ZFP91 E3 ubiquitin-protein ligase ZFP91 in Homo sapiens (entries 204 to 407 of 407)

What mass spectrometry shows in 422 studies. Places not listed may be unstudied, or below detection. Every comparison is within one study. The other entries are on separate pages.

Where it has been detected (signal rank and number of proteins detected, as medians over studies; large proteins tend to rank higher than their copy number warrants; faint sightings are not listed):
- Burkitt lymphoma tumor | no. 3300 of 4900 (1 study)
- tumor | no. 3800 of 6200 (1 study)
- MelJuSo cells | no. 3400 of 5000 (2 studies, 2200 to 4600)
- MAST109 cells | no. 4500 of 8700 (1 study)
- OV231 cells | no. 4100 of 7200 (1 study)
- HFFF-TERT fibroblasts (Homo sapiens with Vaccinia virus) | no. 4000 of 6900 (2 studies, 3700 to 4400)
- induced pluripotent stem cells | no. 4200 of 7600 (2 studies, 3400 to 5000)
- KM12SM cells | no. 4000 of 6700 (1 study)
- HEL92.1.7 cells | no. 3700 of 5800 (1 study)
- colon organoids | no. 4200 of 7500 (1 study)
- PL-21 cells | no. 3700 of 5700 (1 study)
- OVCAR-8 cells | no. 4000 of 6600 (1 study)
- iPSC-derived cardiomyocytes | no. 5100 of 11000 (1 study)
- RD cells | no. 4300 of 7700 (2 studies, 3300 to 5300)
- HUVEC | no. 4600 of 8900 (2 studies, 4400 to 4900)
- RC-K8 cells | no. 4400 of 7800 (1 study)
- A375R cells | no. 3700 of 5600 (1 study)
- UT-7 cells | no. 3800 of 5900 (1 study)
- T cells | no. 3500 of 5100 (1 study)
- HFFF-TERT fibroblasts (Homo sapiens with human cytomegalovirus) | no. 4200 of 7300 (1 study)
- KBM-7 cells | no. 4300 of 7500 (1 study)
- induced neurons | no. 4500 of 8100 (2 studies, 3800 to 5100)
- PC-3 cells | no. 4300 of 7600 (3 studies, 3400 to 5100)
- peripheral blood mononuclear cells | no. 3900 of 6300 (3 studies, 3500 to 4300)
- AC16 cells | no. 4000 of 6500 (2 studies, 3700 to 4300)
- SET-2 cells | no. 3800 of 5900 (1 study)
- colorectal adenoma | no. 3900 of 6300 (2 studies, 2800 to 5100)
- ME-1 cells | no. 3800 of 5800 (1 study)
- TT cells | no. 4500 of 8100 (1 study)
- PNT1A cells | no. 3600 of 5300 (1 study)
- RCC4 cells | no. 4000 of 6300 (1 study)
- hepatic stellate cells | no. 4000 of 6400 (1 study)
- N/TERT-1 keratinocytes | no. 4200 of 6900 (1 study)
- CD4+ T cells | no. 4400 of 7700 (1 study)
- SW1990 cells | no. 4200 of 7000 (1 study)
- ARPE-19 cells | no. 4600 of 8300 (1 study)
- enteroids | no. 4000 of 6300 (1 study)
- LNCaP AI cells | no. 4200 of 6700 (1 study)
- MIA PaCa-2 cells | no. 4000 of 6100 (5 studies, 2800 to 4500)
- SKOV3-IP1 cells | no. 4100 of 6300 (1 study)
- endothelial colony forming cells | no. 4700 of 8300 (1 study)
- cultured adipocytes | no. 4000 of 6000 (1 study)
- brain endothelial cells | no. 4800 of 8500 (1 study)
- OV81.2 cells | no. 4400 of 7200 (1 study)
- A2780 cells | no. 4500 of 7600 (2 studies, 4100 to 4900)
- TEX cells | no. 4300 of 6800 (1 study)
- jejunal enterocytes | no. 4100 of 6200 (1 study)
- pericytes | no. 4200 of 6500 (1 study)
- mammary xenograft tumor (Homo sapiens with Mus musculus) | no. 4700 of 8100 (1 study)
- QBI-293 cells | no. 4400 of 7000 (1 study)
- HT-29 cells | no. 4800 of 8300 (4 studies, 2300 to 5200)
- BT-549 cells | no. 4500 of 7200 (2 studies, 4200 to 4700)
- HMC3 cells | no. 4700 of 8100 (2 studies, 4700 to 4800)
- breast | no. 4000 of 5900 (1 study)
- SU.86.86 cells | no. 4700 of 7900 (1 study)
- SK-MEL-28 cells | no. 5500 of 11000 (1 study)
- glioblastoma cells | no. 5000 of 8700 (2 studies, 3700 to 6200)
- MCF7 and T47D cells | no. 4600 of 7400 (1 study)
- A549 cells (Homo sapiens with Simian adenovirus Y25 with Severe acute respiratory syndrome coronavirus 2) | no. 4300 of 6400 (1 study)
- lung endothelial cells | no. 4900 of 8500 (1 study)
- kidney endothelial cells | no. 4900 of 8500 (1 study)
- aortic endothelial cells | no. 5000 of 8600 (1 study)
- KG-1 cells | no. 4200 of 6000 (1 study)
- U1 cells (Homo sapiens with Human immunodeficiency virus 1) | no. 4400 of 6400 (1 study)
- metastatic pancreatic ductal adenocarcinoma tumor | no. 4600 of 7000 (1 study)
- pancreas | no. 4300 of 6200 (1 study)
- fibroblasts | no. 4700 of 7500 (2 studies, 4700 to 4800)
- prostate cancer organoids | no. 4600 of 7100 (1 study)
- TIG-3 cells | no. 4500 of 6700 (1 study)
- kidney tubular epithelial cells | no. 5300 of 9200 (1 study)
- COR-L24 cells | no. 5100 of 8500 (1 study)
- lung adenocarcinoma cells | no. 4700 of 7100 (2 studies, 3600 to 5700)
- cervical squamous cell carcinoma cells | no. 4400 of 6300 (1 study)
- Ewing sarcoma cells | no. 4700 of 7300 (1 study)
- KYSE-270 cells | no. 5000 of 8300 (1 study)
- H441 cells | no. 4900 of 7700 (2 studies)
- fibroblasts (Homo sapiens with Murine respirovirus) | no. 4800 of 7300 (1 study)
- Mast97 cells | no. 5300 of 8700 (1 study)
- urothelial cells | no. 4900 of 7500 (1 study)
- MEG-01 cells | no. 4900 of 7400 (1 study)
- urothelial cells (Homo sapiens with BK polyomavirus) | no. 5000 of 7500 (1 study)
- GSC456 glioblastoma stem cells | no. 4800 of 7000 (1 study)
- HT-1080 cells | no. 5300 of 8500 (2 studies, 4700 to 5900)
- cardiac endothelial cells | no. 5400 of 8400 (1 study)
- SW1463 cells | no. 5500 of 8600 (1 study)
- liver endothelial cells | no. 5400 of 8400 (1 study)
- foreskin fibroblasts | no. 5600 of 9000 (1 study)
- renal proximal tubular epithelial cells (Homo sapiens with BK polyomavirus) | no. 5200 of 7500 (1 study)
- renal proximal tubular epithelial cells | no. 5200 of 7500 (1 study)
- LS1034 cells | no. 5400 of 7900 (1 study)
- head and neck squamous cell carcinoma tumor | no. 5900 of 9200 (1 study)
- T-REx-293 cells | no. 5900 of 8900 (1 study)
- blood outgrowth endothelial cells | no. 5800 of 8300 (1 study)
- LNCaP cells | no. 6000 of 8800 (1 study)
- embryoid bodies | no. 6200 of 9500 (1 study)
- lung | no. 6000 of 8800 (1 study)
- colorectal tumor | no. 6700 of 10000 (1 study)

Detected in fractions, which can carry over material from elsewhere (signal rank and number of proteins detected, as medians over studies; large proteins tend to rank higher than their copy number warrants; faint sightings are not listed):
- HCT116 cells, nucleoli | no. 260 of 970 (1 study)
- K562 cells, lysosomes | no. 990 of 3700 (1 study)

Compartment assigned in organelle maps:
- nucleus | NCI-H1975 cells, NCI-H2009 cells, NCI-H727 cells, Flp-In 293 cells, U2OS cells, HEK293 cells, iNeurons

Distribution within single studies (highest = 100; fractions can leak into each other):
- autonomic ganglia cancer cell lines 100, haematopoietic and lymphoid cancer cell lines 83, upper aerodigestive tract cancer cell lines 80, bone cancer cell lines 69, down to pleura cancer cell lines 41
- HT-29 cells 100, RKO cells 50, induced pluripotent stem cells 28
- KG-1a cells 100, OCI-AML3 cells 86, MV4-11 cells 84, RS4;11 cells 75, down to KG-1 cells 25
- Panc 10.05 cells 100, HPAC cells 40, AsPC-1 cells 30, PANC-1 cells 24, down to MIA PaCa-2 cells 12
- fractions of neural stem cells: nucleus 100, whole 56, cytosol 33

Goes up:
- embryoid bodies vs iPSCs — embryoid bodies differentiated from human hi12 iPSCs vs human hi12 induced pluripotent stem cells — 2.7x (n=3)
- embryoid body differentiation vs undifferentiated stem cells — embryoid bodies differentiated from human H9 embryonic stem cells vs human H9 embryonic stem cells — 1.4x (n=3)
- narciclasine (24 h) vs DMSO — human HMC3 microglial cells — 1.6x (n=3)
- Ngn2-induced neurons (18 days) vs hiPSCs — human hiPSC-derived Ngn2-induced neurons vs human hiPSCs — 2.4x (n=2)
- FAM134A/B/C, TEX264 and CCPG1 quintuple knockout vs wild type — day-12 induced neurons derived from human H9 embryonic stem cells — 1.5x (n=3)
- day 7 of neuronal differentiation vs undifferentiated iPSCs — human KOLF2.1J iPSCs differentiated into neurons in culture — 5x (n=5)
- day 4 of differentiation vs day 0 iPSCs — human Ff-I01 iPSCs differentiated into hepatocyte-like cells in 2D culture — 1.6x (n=2)
- day 11 of differentiation vs day 0 iPSCs — human Ff-I01 iPSCs differentiated into hepatocyte-like cells in 2D culture — 1.3x (n=3)
- differentiation day 1 (24 h) vs proliferating myoblasts (day -1) — immortalized human KM155C25 skeletal muscle satellite cells — 1.3x (n=3)
- hepatocellular carcinoma tumor vs adjacent non-tumor tissue — liver tissue from patients with hepatocellular carcinoma — 1.5x (n=124)
- large cell neuroendocrine carcinoma vs adenocarcinoma — early-stage non-small cell lung cancer tumours — 1.4x (n=10)
- 3T3-L1A-derived extracellular vesicles (2 µg/ml, 48 h) vs untreated — human MCF-7 breast cancer cells — 1.6x (n=9)
- MDA-MB-231 triple-negative breast cancer cells vs non-tumorigenic MCF-10A cells — human MDA-MB-231 breast cancer cells vs human MCF-10A breast epithelial cells — 3.4x (n=9)
- 4 days vs 0 min of differentiation — human pluripotent stem cells differentiating into cerebral organoids — 1.5x (n=4)
- 8 days vs 0 min of differentiation — human pluripotent stem cells differentiating into cerebral organoids — 2x (n=4)

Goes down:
- bleomycin (60 ug/mL, 72 h) vs DMSO control — human A549 lung adenocarcinoma cells — 1.8x (n=5)
- EBV infection (4 days) vs uninfected — primary B cells isolated from human peripheral blood and cultured — 1.3x (n=3)
- EBV infection (7 days) vs uninfected — primary B cells isolated from human peripheral blood and cultured — 1.4x (n=3)
- EBV infection (14 days) vs uninfected — primary B cells isolated from human peripheral blood and cultured — 1.4x (n=3)
- 5 µM FRB56 vs untreated — patient-derived GNS166 glioma stem cells cultured as adherent neural stem cell cultures — 1.5x (n=4)
- TGFB1 (10 ng/mL, 48 h) vs untreated — human HCCLM3 hepatocellular carcinoma cells — 1.8x (n=3)
- MG132 vs DMSO in cysteine-free medium — human HEK293T cells — 1.5x (n=4)
- 14 days on 3D PDMS scaffolds vs day 0 — CD34-positive hematopoietic stem cells from mobilized peripheral blood of healthy donors, expanded in vitro — 1.6x (n=4)
- simvastatin (25 µM, 48 h) vs vehicle control — human HepG2 cells — quantified only in control (n=3, technical repeats)
- CD44 siRNA knockdown vs control — human Hs578T breast cancer cells — 1.4x (n=3)
- HSV-1 (MOI 1, 5 days) vs mock infection — human iPSC-derived (KOLF2.1J) neurons differentiated for 21 days — 1.7x (n=3)
- apical-out suspension culture vs Matrigel culture, both in differentiation medium for 6 days — human jejunal enteroids derived from adult stem cells — 1.8x (n=4)
- ATP6V1E1 knockdown vs non-targeting control — lysosomes isolated by Lyso-IP from human K562 CRISPRi cells (total lysosomal extract) — 1.5x (n=3)
- imatinib-resistant ImR vs parental K562, both drug-free — human K562 chronic myeloid leukemia cells and their imatinib-resistant derivative ImR — 1.4x (n=4)
- LNCaP prostate cancer cells vs benign RWPE-1 cells, both in MEM — human LNCaP prostate cancer cells vs human RWPE-1 benign prostate epithelial cells — 1.6x (n=3)
- palbociclib (7 days) vs DMSO, in serum-containing medium — human MDA-MB-231 breast cancer cells — 1.8x (n=2)
- palbociclib (7 days) vs DMSO, serum-free medium for the last 24 h — human MDA-MB-231 breast cancer cells — 1.8x (n=3)
- doxycycline-induced EWSR1-FLI1 knockdown vs untreated — human MHH-ES-1 Ewing sarcoma cells with doxycycline-inducible EWSR1-FLI1 shRNA — 1.7x (n=3)
- pomalidomide (24 h) vs DMSO — human MM.1S multiple myeloma cells — 3.3x (n=2)
- YKL-06-102 (24 h) vs DMSO — human MM.1S multiple myeloma cells — 3.5x (n=2)
- E14 (1 µM, 18 h) vs DMSO — human MM.1S multiple myeloma cells — 4.1x (n=4)
- JWJ-01-306 (5 h) vs DMSO — human pancreatic ductal adenocarcinoma cells — 2.9x (n=3)
- JWJ-01-306 (3 days) vs DMSO — human pancreatic ductal adenocarcinoma cells — 6.6x (n=3)
- sotorasib plus JWJ-01-306 vs sotorasib alone (3 days) — human pancreatic ductal adenocarcinoma cells — 5.9x (n=3)
- JWJ-01-306 (5 days) vs DMSO — human pancreatic ductal adenocarcinoma cells — 4.5x (n=3)
- sotorasib plus JWJ-01-306 vs sotorasib alone (5 days) — human pancreatic ductal adenocarcinoma cells — 3.1x (n=3)
- PC3 prostate cancer cells vs benign RWPE-1 cells, both in MEM — human PC3 prostate cancer cells vs human RWPE-1 benign prostate epithelial cells — 1.8x (n=3)
- day 8 vs day 0 of neuronal induction, 2D culture — human ReNcell neural stem cells differentiated into neurons — 1.4x (n=2)
- day 18 vs day 0 of neuronal induction, 2D culture — human ReNcell neural stem cells differentiated into neurons — 1.6x (n=2)
- day 3 vs day 0 of neuronal induction, 3D culture — human ReNcell neural stem cells differentiated into neurons — 1.4x (n=2)
- day 8 vs day 0 of neuronal induction, 3D culture — human ReNcell neural stem cells differentiated into neurons — 2.1x (n=2)
- day 18 vs day 0 of neuronal induction, 3D culture — human ReNcell neural stem cells differentiated into neurons — 2.9x (n=2)
- FT671 vs DMSO, undifferentiated — human SH-SY5Y neuroblastoma cells — 1.8x (n=3)
- oscillatory shear stress vs static — human umbilical vein endothelial cells (HUVEC) cultured under flow or static conditions — 1.5x (n=4)
- reconditioning with whole blood vs decellularized — tissue-engineered human veins — 1.9x (n=15)

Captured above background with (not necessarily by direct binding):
- BRD9-TurboID vs mCherry-TurboID control — streptavidin pull-downs of biotinylated proteins from human A549 cells expressing BRD9-TurboID vs streptavidin pull-downs of biotinylated proteins from human A549 cells expressing mCherry-TurboID — 2x (n=3)
- RAF1 catalytic domain-TurboID vs GFP-TurboID, both serum starved for 20 h — streptavidin pull-downs of biotinylated proteins from human cells with doxycycline-inducible TurboID fusions — 2.6x (n=3)
- RAF1 catalytic domain-TurboID vs GFP-TurboID, both amino acid starved for 30 min — streptavidin pull-downs of biotinylated proteins from human cells with doxycycline-inducible TurboID fusions — 2.4x (n=3)
- ADAR1 p110 wild-type bait vs GFP control bait, no interferon — tagged-bait pull-downs from human Flp-In T-REx 293 cells — 53x (n=3)
- ADAR1 p150 wild-type bait vs GFP control bait, no interferon — tagged-bait pull-downs from human Flp-In T-REx 293 cells — 21x (n=2)
- ADAR1 p110 wild-type bait vs GFP control bait, interferon treated — tagged-bait pull-downs from human Flp-In T-REx 293 cells — quantified only in p110 WT IFN (n=3)
- ADAR1 p150 wild-type bait vs GFP control bait, interferon treated — tagged-bait pull-downs from human Flp-In T-REx 293 cells — quantified only in p150 WT IFN (n=3)
- TurboID-PARP7 pull-down vs parental cells without TurboID — streptavidin pull-downs of biotinylated proteins from human HAP1 cells — quantified only in TurboID-PARP7 (n=3)
- EHMT2-BirA*Flag pull-down vs BirA*Flag alone — streptavidin pull-downs from human HEK293 cells — quantified only in EHMT2 BioID (n=3)
- GFP-TRIB3 pull-down vs GFP alone — anti-GFP pull-downs from human HEK293T cells transiently expressing GFP-fusion proteins — 16x (n=3)
- GFP-TRIB3 C-terminal deletion pull-down vs GFP alone — anti-GFP pull-downs from human HEK293T cells transiently expressing GFP-fusion proteins — 19x (n=3)
- nucleosome pull-down vs empty beads — streptavidin-bead pull-downs from human HEK293T cell lysate — quantified only in nucleosome (n=3)
- chromatosome (unmodified H1.2) pull-down vs empty beads — streptavidin-bead pull-downs from human HEK293T cell lysate — quantified only in chromatosome unmodified (n=3)
- MAFG miniTurbo pull-down (DMSO) vs NLS-miniTurbo control — streptavidin pull-downs of biotinylated proteins from human HEK293T cells expressing miniTurbo fusions — 7.6x (n=2)
- MYB ChIP vs IgG ChIP, both DMSO-treated — ChIP pull-downs of crosslinked chromatin from human Jurkat cells — 2.9x (n=4)
- MYB ChIP vs IgG ChIP, both dTAG-treated — ChIP pull-downs of crosslinked chromatin from human Jurkat cells — 3.1x (n=4)
- IFNAR2-TurboID vs Lyn11-GFP-TurboID, no IFN-α2 — streptavidin pull-downs of biotinylated proteins from human MRC-5/hTERT lung fibroblasts expressing TurboID fusions — quantified only in IFNAR2 0 min (n=3)
- IFNAR2-TurboID vs Lyn11-GFP-TurboID, both with IFN-α2 for 20 min — streptavidin pull-downs of biotinylated proteins from human MRC-5/hTERT lung fibroblasts expressing TurboID fusions — quantified only in IFNAR2 20 min (n=3)
- IFNAR2-TurboID vs Lyn11-GFP-TurboID, both with IFN-α2 for 60 min — streptavidin pull-downs of biotinylated proteins from human MRC-5/hTERT lung fibroblasts expressing TurboID fusions — quantified only in IFNAR2 60 min (n=3)
- IRF9-TurboID vs TurboID-GFP, both with IFN-α2 for 20 min — streptavidin pull-downs of biotinylated proteins from human MRC-5/hTERT lung fibroblasts expressing TurboID fusions — 4.8x (n=3); this study has 2 more such comparisons
- C/EBPα p42-BirA vs BirA alone — neutravidin pull-downs of biotinylated proteins from human NB4 cells expressing BirA ligase — 4.1x (n=8)
- C/EBPα p30-BirA vs BirA alone — neutravidin pull-downs of biotinylated proteins from human NB4 cells expressing BirA ligase — 4.9x (n=4)
- HILPDA-TurboID pull-down vs NES-TurboID pull-down — streptavidin pull-downs from human RCC4 clear cell renal carcinoma cells expressing TurboID fusions — quantified only in HILPDA bait (n=2)
- TurboID-CSN5 with biotin vs without biotin — streptavidin pull-downs from human RPMI8226 cells expressing TurboID-CSN5 — 2.9x (n=3)

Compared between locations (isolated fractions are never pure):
- HT-29 cells vs iPSCs — Homo sapiens — 3.6x higher (n=3)
- hiPS cells vs HEK293 cells, both carrying inducible KRAB-dCas9 — Homo sapiens — 6.8x lower (n=3)
- CD44-negative GLAST-negative oligodendrocyte-like cells vs CD44-positive GLAST-positive astrocyte-like cells — sorted cells of the IDH1-mutant astrocytoma-derived line LGG275 after growth factor withdrawal — 1.8x higher (n=3)
- nucleus vs whole cell input — human neural stem cells — 1.7x higher (n=4)
- nucleus vs cytosol — human neural stem cells — 3x higher (n=4)
- RKO cells vs iPSCs — Homo sapiens — 1.8x higher (n=3)

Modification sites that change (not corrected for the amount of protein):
- K364 acetylation (Q96JP5): HDAC3 knockout with catalytically inactive HDAC3 vs wild type — human HAP1 cells — 1.9x lower (n=3)
- S101 phosphorylation (Q96JP5): USP7 inhibitor (2 h) vs untreated — human retinal pigment epithelial cells — 2.2x lower (n=3)
- S101 phosphorylation (Q96JP5): USP7 inhibitor (4 h) vs untreated — human retinal pigment epithelial cells — 2.8x lower (n=2)
- S101 phosphorylation (Q96JP5): okadaic acid vs untreated — human retinal pigment epithelial cells — 2.1x lower (n=3)
- S103 phosphorylation (Q96JP5): USP7 inhibitor (2 h) vs untreated — human retinal pigment epithelial cells — 2.2x lower (n=3)
- S103 phosphorylation (Q96JP5): USP7 inhibitor (4 h) vs untreated — human retinal pigment epithelial cells — 3.1x lower (n=2)
- S103 phosphorylation (Q96JP5): okadaic acid vs untreated — human retinal pigment epithelial cells — 2.3x lower (n=3)
- S103 phosphorylation (Q96JP5): DYRK1B-SFB overexpression (doxycycline, 36 h) vs DYRK1B control line — human RPE1 epithelial cells — 1.4x higher (n=2)
- S103 phosphorylation (Q96JP5): LB-100 (4 µM, 12 h) vs untreated — human SW-480 colorectal adenocarcinoma cells — 1.7x lower (n=4)
- S296 phosphorylation (Q96JP5): vvDD-IL2 vaccinia virus infection vs mock — human PANC-1 pancreatic carcinoma cells — 1.5x lower (n=4)
- S82 phosphorylation (Q96JP5): hypoxia and glucose deprivation vs normoxia and glucose-replete — human 5637 bladder cancer cells — 1.9x higher (n=3)
- S82 phosphorylation (Q96JP5): 10% serum (10 min) vs untreated — human cardiac myocytes (HCM) in culture — 1.7x lower (n=4)
- S82 phosphorylation (Q96JP5): vvDD-IL2 vaccinia virus infection vs mock — human PANC-1 pancreatic carcinoma cells — 1.5x higher (n=4)
- S82 phosphorylation (Q96JP5): 2 µM rosiglitazone vs solvent control — differentiated human SGBS adipocytes at day 12 — 1.5x lower (n=4)
- S82 phosphorylation (Q96JP5): differentiated adipocytes (solvent) vs preadipocytes — differentiated human SGBS adipocytes at day 12 vs human SGBS preadipocytes — 2.4x higher (n=4)
- S83 phosphorylation (Q96JP5): 10% serum (10 min) vs untreated — human cardiac myocytes (HCM) in culture — 2.7x lower (n=4)
- S83 phosphorylation (Q96JP5): LB-100 (4 µM, 12 h) vs untreated — human SW-480 colorectal adenocarcinoma cells — 2.8x lower (n=4)
- S85 phosphorylation (Q96JP5): 10% serum (10 min) vs untreated — human cardiac myocytes (HCM) in culture — 1.7x lower (n=4)
- S85 phosphorylation (Q96JP5): vvDD-IL2 vaccinia virus infection vs mock — human PANC-1 pancreatic carcinoma cells — 1.5x higher (n=4)